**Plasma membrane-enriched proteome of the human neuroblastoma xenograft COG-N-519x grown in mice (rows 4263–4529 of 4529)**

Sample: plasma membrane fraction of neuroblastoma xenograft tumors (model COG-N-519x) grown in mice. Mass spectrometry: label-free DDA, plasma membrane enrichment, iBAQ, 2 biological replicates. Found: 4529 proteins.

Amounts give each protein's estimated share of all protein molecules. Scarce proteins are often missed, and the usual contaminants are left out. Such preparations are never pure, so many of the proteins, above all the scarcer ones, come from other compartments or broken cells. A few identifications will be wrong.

Gene	Protein name	Abundance (ppm)	Usual location
RUNDC1	RUN domain-containing protein 1	1.3	
FXR2	RNA-binding protein FXR2	1.3	cytoplasm and cytoplasmic ribonucleoprotein granule
CDC16	Cell division cycle protein 16 homolog	1.3	cytoplasm and cytoskeleton
MAGI1	Membrane-associated guanylate kinase, WW and PDZ domain-containing protein 1	1.3	cell junction and tight junction
PAK1	Serine/threonine-protein kinase PAK 1	1.3	cytoplasm and cell junction
PHAX	Phosphorylated adapter RNA export protein	1.3	nucleus and nucleoplasm
NBEA	Neurobeachin	1.3	cytoplasm and membrane
METTL2B/METTL2A	tRNA N(3)-cytidine methyltransferase METTL2B	1.3	cytoplasm
PEX1	Peroxisomal ATPase PEX1	1.3	cytoplasm and cytosol
MED14	Mediator of RNA polymerase II transcription subunit 14	1.3	nucleus
RNF40	E3 ubiquitin-protein ligase BRE1B	1.3	nucleus
RPRD2	Regulation of nuclear pre-mRNA domain-containing protein 2	1.3	
HERC2	E3 ubiquitin-protein ligase HERC2	1.3	cytoplasm and cytoskeleton
CALCOCO2	Calcium-binding and coiled-coil domain-containing protein 2	1.3	cytoplasm and perinuclear region
PEX13	Peroxisomal membrane protein PEX13	1.3	peroxisome
ATF7IP	Activating transcription factor 7-interacting protein 1	1.3	nucleus
DNAJC14	DnaJ homolog subfamily C member 14	1.2	endoplasmic reticulum
OLFM1	Noelin	1.2	secreted and synapse
PBRM1	Protein polybromo-1	1.2	nucleus
BLTP1	Bridge-like lipid transfer protein family member 1	1.2	cell membrane and endoplasmic reticulum
DIP2B	Disco-interacting protein 2 homolog B	1.2	cell projection and dendrite
EXOC8	Exocyst complex component 8	1.2	cytoplasm and perinuclear region
UNC5D	Netrin receptor UNC5D	1.2	cell membrane
CBL	E3 ubiquitin-protein ligase CBL	1.2	cytoplasm and cell membrane
EEA1	Early endosome antigen 1	1.2	cytoplasm and early endosome membrane
GABBR2	Gamma-aminobutyric acid type B receptor subunit 2	1.2	cell membrane and postsynaptic cell membrane
ARIH2	E3 ubiquitin-protein ligase ARIH2	1.2	nucleus and cytoplasm
CRYZL1	Quinone oxidoreductase-like protein 1	1.2	early endosome
ADAMTS2	A disintegrin and metalloproteinase with thrombospondin motifs 2	1.2	secreted and extracellular space
ANGPTL2	Angiopoietin-related protein 2	1.2	secreted
USP46	Ubiquitin carboxyl-terminal hydrolase 46	1.2	cytoplasm
MEN1	Menin	1.2	nucleus
TANGO6	Transport and Golgi organization protein 6 homolog	1.2	membrane
METTL17	Ribosome assembly protein METTL17, mitochondrial	1.2	mitochondrion
RTTN	Rotatin	1.2	cytoplasm and cytoskeleton
ANKIB1	Ankyrin repeat and IBR domain-containing protein 1	1.2	
IWS1	Protein IWS1 homolog	1.2	nucleus
PALLD	Palladin	1.2	cytoplasm and cytoskeleton
RASAL2	Ras GTPase-activating protein nGAP	1.2	
EPHA2	Ephrin type-A receptor 2	1.2	cell membrane and cell projection
MACO1	Macoilin	1.2	nucleus and cell projection
HECTD3	E3 ubiquitin-protein ligase HECTD3	1.2	cytoplasm and perinuclear region
AKT1	RAC-alpha serine/threonine-protein kinase	1.2	cytoplasm and nucleus
ZNF787	Zinc finger protein 787	1.2	nucleus
SCAF8	SR-related and CTD-associated factor 8	1.2	nucleus
SUPT6H	Transcription elongation factor SPT6	1.2	nucleus
P2RX3	P2X purinoceptor 3	1.2	cell membrane
EIF4G3	Eukaryotic translation initiation factor 4 gamma 3	1.1	
ITCH	E3 ubiquitin-protein ligase Itchy homolog	1.1	cell membrane and cytoplasm
SEC24A	Protein transport protein Sec24A	1.1	cytoplasmic vesicle and copii-coated vesicle membrane
FMNL1	Formin-like protein 1	1.1	cytoplasm and cell membrane
BPTF	Nucleosome-remodeling factor subunit BPTF	1.1	cytoplasm and nucleus
VPS50	Syndetin	1.1	recycling endosome and membrane
CNTN2	Contactin-2	1.1	cell membrane
LRSAM1	E3 ubiquitin-protein ligase LRSAM1	1.1	cytoplasm
WAPL	Wings apart-like protein homolog	1.1	nucleus and chromosome
NAV1	Neuron navigator 1	1.1	cytoplasm and cytoskeleton
IFT122	Intraflagellar transport protein 122 homolog	1.1	cell projection and cilium
LRP8	Low-density lipoprotein receptor-related protein 8	1.1	cell membrane and secreted
SPTBN4	Spectrin beta chain, non-erythrocytic 4	1.1	cytoplasm and cytoskeleton
PHLDB2	Pleckstrin homology-like domain family B member 2	1.1	cytoplasm and cell cortex
GIT2	ARF GTPase-activating protein GIT2	1.1	
FMN2	Formin-2	1.1	cytoplasm and cytoskeleton
AHCYL2	Adenosylhomocysteinase 3	1.1	cytoplasm and microsome
IPO13	Importin-13	1.1	cytoplasm and nucleus
STRBP	Spermatid perinuclear RNA-binding protein	1.1	cytoplasm
CEP131	Centrosomal protein of 131 kDa	1.1	cytoplasm and cytoskeleton
AFG2A	ATPase family gene 2 protein homolog A	1.1	cytoplasm and mitochondrion
DMD	Dystrophin	1.1	cell membrane and sarcolemma
CRACD	Capping protein-inhibiting regulator of actin dynamics	1.1	cytoplasm and cytosol
KIF26A	Kinesin-like protein KIF26A	1.1	cytoplasm and cytoskeleton
WDR36	WD repeat-containing protein 36	1.1	nucleus and nucleolus
ARHGEF12	Rho guanine nucleotide exchange factor 12	1.1	cytoplasm and membrane
BICD1	Protein bicaudal D homolog 1	1	Golgi
ITPR3	Inositol 1,4,5-trisphosphate-gated calcium channel ITPR3	1	endoplasmic reticulum and cytoplasmic vesicle
ATP11B	Phospholipid-transporting ATPase IF	1	recycling endosome membrane and early endosome
DACH1	Dachshund homolog 1	1	nucleus
NEMF	Ribosome quality control complex subunit NEMF	1	cytoplasm and cytosol
PHIP	PH-interacting protein	1	nucleus
CWF19L1	CWF19-like protein 1	1	
TRAPPC10	Trafficking protein particle complex subunit 10	1	Golgi
CDC45	Cell division control protein 45 homolog	1	nucleus and chromosome
RNMT	mRNA cap guanine-N(7) methyltransferase	1	nucleus
AP3B2	AP-3 complex subunit beta-2	1	cytoplasmic vesicle and clathrin-coated vesicle membrane
STAU2	Double-stranded RNA-binding protein Staufen homolog 2	1	cytoplasm and nucleus
FKRP	Ribitol 5-phosphate transferase FKRP	1	Golgi and secreted
DHX38	Pre-mRNA-splicing factor ATP-dependent RNA helicase PRP16	1	nucleus
GRIA2	Glutamate receptor 2	1	cell membrane and postsynaptic cell membrane
FAM118A	Protein FAM118A	1	membrane
HTT	Huntingtin	1	cytoplasm and nucleus
PGM2L1	Glucose 1,6-bisphosphate synthase	0.99	cytoplasm and cytosol
RNF123	E3 ubiquitin-protein ligase RNF123	0.99	cytoplasm
AATF	Protein AATF	0.98	nucleus and nucleolus
ANKRD17	Ankyrin repeat domain-containing protein 17	0.98	cytoplasm and nucleus
FGD4	FYVE, RhoGEF and PH domain-containing protein 4	0.98	cytoplasm and cytoskeleton
STK25	Serine/threonine-protein kinase 25	0.97	cytoplasm and Golgi
TAOK2	Serine/threonine-protein kinase TAO2	0.96	cytoplasmic vesicle membrane and cytoplasm
DPP9	Dipeptidyl peptidase 9	0.95	cytoplasm and cytosol
MTA1	Metastasis-associated protein MTA1	0.95	nucleus and cytoplasm
AHCTF1	Protein ELYS	0.94	cytoplasm and nucleus
LRP5	Low-density lipoprotein receptor-related protein 5	0.94	membrane and endoplasmic reticulum
ABCC9	ATP-binding cassette sub-family C member 9	0.94	membrane
ANKHD1	Ankyrin repeat and KH domain-containing protein 1	0.94	cytoplasm
KCNT2	Potassium channel subfamily T member 2	0.94	cell membrane
DNAJC2	DnaJ homolog subfamily C member 2	0.94	nucleus and cytoplasm
RRP8	Ribosomal RNA-processing protein 8	0.94	nucleus and nucleolus
KCNH7	Voltage-gated inwardly rectifying potassium channel KCNH7	0.93	cell membrane
PML	Protein PML	0.93	nucleus and nucleoplasm
CASD1	N-acetylneuraminate (7)9-O-acetyltransferase	0.93	Golgi
CLTCL1	Clathrin heavy chain 2	0.93	cytoplasmic vesicle membrane and membrane
ANAPC5	Anaphase-promoting complex subunit 5	0.93	nucleus and cytoplasm
KCNB1	Potassium voltage-gated channel subfamily B member 1	0.92	cell membrane and perikaryon
SLC20A2	Sodium-dependent phosphate transporter 2	0.92	cell membrane and apical cell membrane
USP22	Ubiquitin carboxyl-terminal hydrolase 22	0.92	nucleus and cytoplasm
TTC19	Tetratricopeptide repeat protein 19, mitochondrial	0.91	mitochondrion
PLTP	Phospholipid transfer protein	0.91	secreted and nucleus
SYN1	Synapsin-1	0.91	synapse and Golgi
CAND2	Cullin-associated NEDD8-dissociated protein 2	0.91	nucleus
ARFGEF2	Brefeldin A-inhibited guanine nucleotide-exchange protein 2	0.91	cytoplasm and membrane
CAMSAP1	Calmodulin-regulated spectrin-associated protein 1	0.9	cytoplasm and cytoskeleton
PDE4DIP	Myomegalin	0.9	Golgi and cytoplasm
WNK2	Serine/threonine-protein kinase WNK2	0.89	cytoplasm and cell membrane
SYNE2	Nesprin-2	0.89	nucleus and sarcoplasmic reticulum membrane
MAP7D1	MAP7 domain-containing protein 1	0.89	cytoplasm and cytoskeleton
MPO	Myeloperoxidase	0.88	lysosome
KIFAP3	Kinesin-associated protein 3	0.88	
CPSF1	Cleavage and polyadenylation specificity factor subunit 1	0.88	nucleus and nucleoplasm
LTV1	Protein LTV1 homolog	0.87	cytoplasm
KRI1	Protein KRI1 homolog	0.87	
CTTNBP2NL	CTTNBP2 N-terminal-like protein	0.87	cell projection and lamellipodium
HEATR1	HEAT repeat-containing protein 1	0.87	nucleus and nucleolus
XIRP2	Xin actin-binding repeat-containing protein 2	0.86	cell junction
UNC13B	Protein unc-13 homolog B	0.86	cytoplasm and membrane
KIF11	Kinesin-like protein KIF11	0.85	cytoplasm and cytoskeleton
ARHGAP22	Rho GTPase-activating protein 22	0.85	cytoplasm and nucleus
MTCL2	Microtubule cross-linking factor 2	0.84	cytoplasm and cytoskeleton
FNBP1L	Formin-binding protein 1-like	0.84	cytoplasm and cytoskeleton
USP28	Ubiquitin carboxyl-terminal hydrolase 28	0.84	nucleus and nucleoplasm
ZNF598	E3 ubiquitin-protein ligase ZNF598	0.84	cytoplasm and cytosol
FZD3	Frizzled-3	0.83	membrane and cell membrane
CCSER1	Serine-rich coiled-coil domain-containing protein 1	0.83	
RBM10	RNA-binding protein 10	0.82	nucleus
RBM15	RNA-binding protein 15	0.82	nucleus and nucleoplasm
VIRMA	Protein virilizer homolog	0.82	nucleus and nucleoplasm
CACHD1	VWFA and cache domain-containing protein 1	0.81	membrane
RNF14	E3 ubiquitin-protein ligase RNF14	0.81	cytoplasm and nucleus
ZYG11B	Protein zyg-11 homolog B	0.81	cytoplasm
ADCY7	Adenylate cyclase type 7	0.8	membrane
DENND6A	Protein DENND6A	0.79	recycling endosome and cytoplasm
CTNND2	Catenin delta-2	0.79	nucleus and cell junction
ABCA5	Cholesterol transporter ABCA5	0.79	Golgi and lysosome
CAPN7	Calpain-7	0.79	nucleus
SIPA1L3	Signal-induced proliferation-associated 1-like protein 3	0.78	apical cell membrane
HEATR5A	HEAT repeat-containing protein 5A	0.78	
TCP11L1	T-complex protein 11-like protein 1	0.77	
CLUH	Clustered mitochondria protein homolog	0.75	cytoplasm and cytoplasmic granule
ZNF609	Zinc finger protein 609	0.74	nucleus
ARID1A	AT-rich interactive domain-containing protein 1A	0.74	nucleus
RNF213	E3 ubiquitin-protein ligase RNF213	0.74	cytoplasm and cytosol
CACNA1E	Voltage-dependent R-type calcium channel subunit alpha-1E	0.74	membrane
ANKRD44	Serine/threonine-protein phosphatase 6 regulatory ankyrin repeat subunit B	0.73	
ADAMTS4	A disintegrin and metalloproteinase with thrombospondin motifs 4	0.73	secreted and extracellular space
RICTOR	Rapamycin-insensitive companion of mTOR	0.73	cell membrane and endoplasmic reticulum
MYO18A	Unconventional myosin-XVIIIa	0.73	Golgi and cytoplasm
XAB2	Pre-mRNA-splicing factor SYF1	0.72	nucleus
EFL1	Elongation factor-like GTPase 1	0.72	
XPO4	Exportin-4	0.71	cytoplasm and nucleus
MKI67	Proliferation marker protein Ki-67	0.7	chromosome and nucleus
DOCK4	Dedicator of cytokinesis protein 4	0.7	cell membrane and cell projection
CAMSAP2	Calmodulin-regulated spectrin-associated protein 2	0.7	cytoplasm and cytoskeleton
METTL3	N(6)-adenosine-methyltransferase catalytic subunit METTL3	0.69	nucleus and cytoplasm
ITGA11	Integrin alpha-11	0.69	membrane
DIDO1	Death-inducer obliterator 1	0.68	cytoplasm and nucleus
ANKRD50	Ankyrin repeat domain-containing protein 50	0.68	endosome
SMARCA1	SWI/SNF-related matrix-associated actin-dependent regulator of chromatin subfamily A member 1	0.68	nucleus and chromosome
NOL10	Nucleolar protein 10	0.68	nucleus and nucleolus
HARS2	Histidine--tRNA ligase, mitochondrial	0.68	mitochondrion
CLPX	ATP-dependent clpX-like chaperone, mitochondrial	0.67	mitochondrion
CHD8	Chromodomain-helicase-DNA-binding protein 8	0.66	nucleus
N4BP1	NEDD4-binding protein 1	0.65	cytoplasm and cytosol
SEZ6	Seizure protein 6 homolog	0.65	cell membrane
DICER1	Endoribonuclease Dicer	0.65	cytoplasm and perinuclear region
DHX8	ATP-dependent RNA helicase DHX8	0.65	nucleus
UTP20	Small subunit processome component 20 homolog	0.64	nucleus and nucleolus
THADA	tRNA (32-2'-O)-methyltransferase regulator THADA	0.64	
MAPK7	Mitogen-activated protein kinase 7	0.63	cytoplasm and nucleus
RPAP1	RNA polymerase II-associated protein 1	0.63	nucleus
CKAP2	Cytoskeleton-associated protein 2	0.63	cytoplasm and cytoskeleton
LIMA1	LIM domain and actin-binding protein 1	0.62	cytoplasm and cell junction
MEGF8	Multiple epidermal growth factor-like domains protein 8	0.62	membrane
TCF12	Transcription factor 12	0.62	nucleus
KIAA0319L	Dyslexia-associated protein KIAA0319-like protein	0.62	cytoplasmic granule membrane and Golgi
MYO5A	Unconventional myosin-Va	0.61	
EHBP1L1	EH domain-binding protein 1-like protein 1	0.61	endosome
PARD3	Partitioning defective 3 homolog	0.61	cytoplasm and endomembrane system
TECPR1	Tectonin beta-propeller repeat-containing protein 1	0.6	cytoplasmic vesicle and autophagosome membrane
ARHGEF17	Rho guanine nucleotide exchange factor 17	0.59	
URGCP	Up-regulator of cell proliferation	0.59	cytoplasm and nucleus
COL4A2	Collagen alpha-2(IV) chain	0.58	secreted and extracellular space
PPP1R12A	Protein phosphatase 1 regulatory subunit 12A	0.58	cytoplasm and cytoskeleton
SPATS2L	SPATS2-like protein	0.57	cytoplasm and nucleus
CDC23	Cell division cycle protein 23 homolog	0.57	
ATP2A3	Sarcoplasmic/endoplasmic reticulum calcium ATPase 3	0.57	nucleus and endoplasmic reticulum
NBR1	Next to BRCA1 gene 1 protein	0.54	cytoplasm and cytoplasmic vesicle
BRAP	BRCA1-associated protein	0.54	cytoplasm
KNTC1	Kinetochore-associated protein 1	0.54	cytoplasm and nucleus
MTCL1	Microtubule cross-linking factor 1	0.54	lateral cell membrane and apical cell membrane
AKAP9	A-kinase anchor protein 9	0.53	Golgi and cytoplasm
MYO9B	Unconventional myosin-IXb	0.53	cytoplasm and cell cortex
EXOSC10	Exosome complex component 10	0.52	cytoplasm and nucleus
RASA2	Ras GTPase-activating protein 2	0.52	cytoplasm and perinuclear region
CTIF	CBP80/20-dependent translation initiation factor	0.52	cytoplasm and perinuclear region
SCN7A	Sodium channel protein type 7 subunit alpha	0.5	cell membrane
ATP9B	Probable phospholipid-transporting ATPase IIB	0.5	Golgi
CYFIP2	Cytoplasmic FMR1-interacting protein 2	0.5	cytoplasm and nucleus
NOA1	Nitric oxide-associated protein 1	0.49	mitochondrion
UHRF1	E3 ubiquitin-protein ligase UHRF1	0.48	nucleus
TRIM24	Transcription intermediary factor 1-alpha	0.48	nucleus and cytoplasm
PSME4	Proteasome activator complex subunit 4	0.46	cytoplasm and cytosol
COL6A3	Collagen alpha-3(VI) chain	0.46	secreted and extracellular space
PANK4	4'-phosphopantetheine phosphatase	0.45	cytoplasm
PLBD2	Putative phospholipase B-like 2	0.45	lysosome
DOP1A	Protein DOP1A	0.43	Golgi
TRMT1	tRNA (guanine(26)-N(2))-dimethyltransferase	0.43	mitochondrion and nucleus
NEFL	Neurofilament light polypeptide	0.43	cell projection and axon
KDM3B	Lysine-specific demethylase 3B	0.42	nucleus
IGSF9	Protein turtle homolog A	0.42	cell membrane and synapse
VWA5B2	von Willebrand factor A domain-containing protein 5B2	0.41	
DIP2C	Disco-interacting protein 2 homolog C	0.41	
PALD1	Paladin	0.4	cytoplasm and cytosol
UBR3	E3 ubiquitin-protein ligase UBR3	0.38	membrane
RELN	Reelin	0.38	secreted and extracellular space
BCAS3	BCAS3 microtubule associated cell migration factor	0.37	nucleus and cytoplasm
SNRK	SNF-related serine/threonine-protein kinase	0.36	nucleus
BLTP3A	Bridge-like lipid transfer protein family member 3A	0.36	late endosome
RAI14	Ankycorbin	0.36	cytoplasm and cytoskeleton
HOOK1	Protein Hook homolog 1	0.35	cytoplasm and cytoskeleton
VCPIP1	Deubiquitinating protein VCPIP1	0.35	nucleus and cytoplasm
MAGI3	Membrane-associated guanylate kinase, WW and PDZ domain-containing protein 3	0.34	cell membrane and cell junction
AQR	RNA helicase aquarius	0.34	nucleus and nucleoplasm
APC	Adenomatous polyposis coli protein	0.34	cell junction and adherens junction
IFT81	Intraflagellar transport protein 81 homolog	0.32	cell projection and cilium
ZDBF2	DBF4-type zinc finger-containing protein 2	0.32	
DNTTIP2	Deoxynucleotidyltransferase terminal-interacting protein 2	0.32	nucleus and nucleolus
AARS2	Alanine--tRNA ligase, mitochondrial	0.32	mitochondrion
GAN	Gigaxonin	0.31	cytoplasm and cytoskeleton
HEATR5B	HEAT repeat-containing protein 5B	0.29	cytoplasm and perinuclear region
RGS12	Regulator of G-protein signaling 12	0.28	nucleus and cytoplasm
DHX57	Putative ATP-dependent RNA helicase DHX57	0.27	
VPS8	Vacuolar protein sorting-associated protein 8 homolog	0.26	early endosome
CREBBP	CREB-binding protein	0.25	cytoplasm and nucleus
ARHGAP21	Rho GTPase-activating protein 21	0.24	Golgi and cell junction
ARID1B	AT-rich interactive domain-containing protein 1B	0.23	nucleus
BMS1	Ribosome biogenesis protein BMS1 homolog	0.23	nucleus and nucleolus
CARMIL2	Capping protein, Arp2/3 and myosin-I linker protein 2	0.23	cytoplasm and cytoskeleton
GREB1	Protein GREB1	0.2	membrane
IFT140	Intraflagellar transport protein 140 homolog	0.19	cytoplasm and cytoskeleton
SETX	Probable helicase senataxin	0.18	nucleus and nucleoplasm
PIK3C2A	Phosphatidylinositol 4-phosphate 3-kinase C2 domain-containing subunit alpha	0.18	cell membrane and cytoplasmic vesicle
BOD1L1	Biorientation of chromosomes in cell division protein 1-like 1	0.17	chromosome
DMXL2	DmX-like protein 2	0.15	cytoplasmic vesicle and secretory vesicle
BSN	Protein bassoon	0.15	cytoplasm and presynaptic active zone
TACC2	Transforming acidic coiled-coil-containing protein 2	0.14	cytoplasm and nucleus
TLN2	Talin-2	0.12	cytoplasm and cell junction
CIT	Citron Rho-interacting kinase	0.11	cytoplasm
PCLO	Protein piccolo	0.093	presynaptic active zone
ANLN	Anillin	0.091	nucleus and cytoplasm